APEX2 proximity labelling of Anxa1-Cre dopamine axons in mouse striatum versus Cre-negative background, Lrrk2 G2019S knock-in (rows 1–190 of 952)

APEX2, an engineered peroxidase, was expressed in a subset of midbrain dopamine neurons marked by Anxa1-Cre. When biotin-phenol and hydrogen peroxide are supplied, it biotinylates proteins close to it, which are then captured on streptavidin beads. Here the striatum, where these neurons' axons and release sites lie, was taken from Lrrk2 G2019S knock-in mice given the vehicle for the LRRK2 inhibitor MLi-2 two hours earlier. Cre-negative mice carrying no active APEX2 serve as the background pull-down. G2019S is a Parkinson's disease mutation that makes the LRRK2 kinase hyperactive.

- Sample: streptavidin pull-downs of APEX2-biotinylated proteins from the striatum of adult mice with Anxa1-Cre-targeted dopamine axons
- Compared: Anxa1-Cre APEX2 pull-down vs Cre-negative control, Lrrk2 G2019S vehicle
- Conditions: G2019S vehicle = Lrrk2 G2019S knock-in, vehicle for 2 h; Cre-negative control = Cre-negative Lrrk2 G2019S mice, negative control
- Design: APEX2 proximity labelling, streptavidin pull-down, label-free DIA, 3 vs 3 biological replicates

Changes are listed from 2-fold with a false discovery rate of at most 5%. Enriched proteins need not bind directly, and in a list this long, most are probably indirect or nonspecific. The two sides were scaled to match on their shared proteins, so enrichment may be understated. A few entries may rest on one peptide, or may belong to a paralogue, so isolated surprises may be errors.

Of 3840 proteins compared, 952 were enriched.

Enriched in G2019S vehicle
Apba1: 1900×, 3/3 agree; Arhgef17: 300×, 3/3 agree; Prodh: 290×, 3/3 agree; Washc4: 260×, 3/3 agree; Bltp1: 260×, 3/3 agree; Lcp1: 230×, 3/3 agree; Ndufa11: 200×, 3/3 agree; Adam11: 190×, 3/3 agree; Cyth2: 150×, 3/3 agree; Csnk1g3: 140×, 3/3 agree; Cds1: 130×, 3/3 agree; Pptc7: 85×, 3/3 agree; Snca: 59×, 3/3 agree; Aldh1a1: 57×, 3/3 agree; Nes: 56×, 3/3 agree; Th: 43×, 3/3 agree; Sv2c: 39×, 3/3 agree; Slc25a29: 38×, 3/3 agree; Klc2: 38×, 3/3 agree; Hebp1: 34×, 3/3 agree.
Rangap1: 32×, 3/3 agree; Fermt2: 31×, 3/3 agree; Psme1: 30×, 3/3 agree; Eci3: 25×, 3/3 agree; Nwd2: 24×, 3/3 agree; Lrba: 23×, 3/3 agree; Sncb: 23×, 3/3 agree; Map3k12: 22×, 3/3 agree; Cdv3: 21×, 3/3 agree; Cuta: 21×, 3/3 agree; Sri: 21×, 3/3 agree; Anxa7: 21×, 3/3 agree; Tpd52: 20×, 3/3 agree; Reps1: 20×, 3/3 agree; Cbln4: 20×, 3/3 agree; Wasf3: 19×, 3/3 agree; Pak5: 19×, 2/2 agree; Snrnp27: 19×, 3/3 agree; Isoc1: 18×, 3/3 agree; Slc18a2: 18×, 3/3 agree.
Klc1: 18×, 3/3 agree; Stam: 17×, 3/3 agree; Ankrd34b: 16×, 3/3 agree; Pdcd6ip: 16×, 3/3 agree; Pacsin2: 16×, 3/3 agree; Rnf40: 16×, 3/3 agree; Syt17: 15×, 3/3 agree; Erc2: 15×, 3/3 agree; Myh7b: 15×, 3/3 agree; Cdc37: 14×, 3/3 agree; Robo2: 14×, 3/3 agree; Syt3: 14×, 3/3 agree; Magi1: 14×, 3/3 agree; Erp44: 13×, 3/3 agree; Arg1: 13×, 3/3 agree; Metap2: 13×, 3/3 agree; Arvcf: 13×, 3/3 agree; Cdk14: 12×, 3/3 agree; Pdcd6: 12×, 3/3 agree; Tuba3a: 12×, 3/3 agree.
Ddc: 12×, 3/3 agree; Pde1a: 12×, 3/3 agree; Fnbp1: 12×, 3/3 agree; Arhgap35: 12×, 3/3 agree; Cplx1: 11×, 3/3 agree; S100a4: 11×, 3/3 agree; Hgs: 11×, 3/3 agree; Cnn3: 11×, 3/3 agree; Cltb: 11×, 3/3 agree; Gak: 11×, 3/3 agree; Plaa: 11×, 3/3 agree; Cops3: 11×, 3/3 agree; Vwa5a: 11×, 3/3 agree; Eps15l1: 10×, 3/3 agree; Stk39: 10×, 3/3 agree; Znf318: 10×, 2/2 agree; Cplx2: 10×, 3/3 agree; Stat1: 9.8×, 3/3 agree; Inpp5f: 9.7×, 3/3 agree; Pakap: 9.6×, 3/3 agree.
Clcn3: 9.6×, 3/3 agree; Aatk: 9.5×, 3/3 agree; Usp24: 9.5×, 3/3 agree; Arhgef12: 9.4×, 3/3 agree; Gnai3: 9.4×, 3/3 agree; Atp6v1g1: 9.2×, 3/3 agree; Clta: 9.2×, 3/3 agree; Cpne7: 9.2×, 3/3 agree; Wdr44: 9.1×, 3/3 agree; Wbp2: 9.1×, 3/3 agree; Scrn3: 9×, 3/3 agree; Ggct: 8.9×, 3/3 agree; Akap12: 8.6×, 3/3 agree; Prpf38a: 8.6×, 3/3 agree; Pdcd5: 8.6×, 3/3 agree.

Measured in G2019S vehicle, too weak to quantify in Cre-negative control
Wdhd1: 3/3 replicates; Eml5: 3/3 replicates; Taok3: 3/3 replicates; Sncg: 3/3 replicates; Maco1: 3/3 replicates; Csmd1: 3/3 replicates; Lrp1b: 3/3 replicates; Shd: 3/3 replicates; Bdkrb2: 3/3 replicates.
Mdga1: 3/3 replicates; Mapk1ip1l: 3/3 replicates; Tnpo3: 3/3 replicates; Tbc1d15: 3/3 replicates; Gcc2: 3/3 replicates; Kank4: 3/3 replicates; Ntf3: 3/3 replicates; Atp1a4: 3/3 replicates; Acacb: 3/3 replicates.
Ret: 3/3 replicates; Apob: 3/3 replicates; Atp7a: 3/3 replicates; Sgpp1: 3/3 replicates; Prim1: 3/3 replicates; Klc4: 3/3 replicates; Fads2: 3/3 replicates; Ehd4: 3/3 replicates; Smcr8: 3/3 replicates.
Bcar1: 3/3 replicates; Snap29: 3/3 replicates; Dohh: 3/3 replicates; Ppp1r37: 3/3 replicates; Parp14: 3/3 replicates; Bicd2: 3/3 replicates; Erbb2: 3/3 replicates; Synj2: 3/3 replicates; Pimreg: 3/3 replicates.
Tsr2: 3/3 replicates; Trmt2a: 3/3 replicates; Atg7: 3/3 replicates; Sgsm1: 3/3 replicates; Nme7: 3/3 replicates; Cast: 3/3 replicates; Cep97: 3/3 replicates; Zw10: 3/3 replicates; Dnajc12: 3/3 replicates.
Asph: 3/3 replicates; Capn7: 3/3 replicates; Acyp2: 3/3 replicates; Ikbke: 3/3 replicates; Gab2: 3/3 replicates; Synrg: 3/3 replicates; Ubl7: 3/3 replicates; As3mt: 3/3 replicates; Pmpca: 3/3 replicates.
Kcna3: 3/3 replicates; Tmem119: 3/3 replicates; Prkacb: 3/3 replicates; Neo1: 3/3 replicates; Dab1: 3/3 replicates; Pak3: 3/3 replicates; Tax1bp1: 3/3 replicates; Hspa1l: 3/3 replicates; Ate1: 3/3 replicates.
Tab3: 3/3 replicates; Plbd1: 3/3 replicates; Slc25a38: 3/3 replicates; Cpne2: 3/3 replicates; Abca2: 3/3 replicates; Pick1: 3/3 replicates; Vill: 3/3 replicates; Arhgap6: 3/3 replicates; Carmil3: 3/3 replicates.
Usp32: 3/3 replicates; Braf: 3/3 replicates; Sos1: 3/3 replicates; Tsc22d3: 3/3 replicates; Robo1: 3/3 replicates; Uba5: 3/3 replicates; Capza1: 3/3 replicates; Arfip2: 3/3 replicates; Kcnj6: 3/3 replicates.
Sestd1: 3/3 replicates; Stam2: 3/3 replicates; Nsrp1: 3/3 replicates; Kcnd3: 3/3 replicates; Gbe1: 3/3 replicates; Spata2: 3/3 replicates; Ptpra: 3/3 replicates; Vars2: 3/3 replicates; Iah1: 3/3 replicates.
Cdk5rap3: 3/3 replicates; S100a10: 3/3 replicates; Atad1: 3/3 replicates; Pank4: 3/3 replicates; Gch1: 3/3 replicates.

Classic dopamine-neuron proteins are strongly enriched over background: tyrosine hydroxylase, Aldh1a1 (the Anxa1 subset lies within the Aldh1a1-positive population), the vesicle protein SV2C, and alpha-, beta- and gamma-synuclein. The presynaptic adaptor Apba1 (Mint1) and kinesin light chain 2 also rank high, fitting axonal transport and release sites. These values measure enrichment over a background pull-down, not abundance. Very large folds mostly mean the protein was barely detected in the background.